## YRR1 – Zinc finger transcription factor YRR1 in Saccharomyces cerevisiae

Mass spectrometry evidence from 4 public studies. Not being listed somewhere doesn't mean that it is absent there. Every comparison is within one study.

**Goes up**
* Saccharomyces cerevisiae BY4741 cells | 2 h glycerol at 37°C vs glucose, wild type | 1.6-fold (n=4)

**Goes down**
* chromatin fraction of alpha-factor G1-arrested Saccharomyces cerevisiae cells | Zeocin vs untreated, in wild-type cells | 2-fold (n=3)
* whole-cell homogenate of Saccharomyces cerevisiae (strain SSY122) cells grown in SCD medium | 8 mM DTT (2 h) vs untreated | 1.7-fold (n=3)

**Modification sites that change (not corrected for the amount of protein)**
* S155 phosphorylation (Q12172): Saccharomyces cerevisiae cells grown in synthetic dextrose complete medium | rapamycin for 1 h vs untreated, in npr1 deletion cells | 1.8-fold higher (n=3)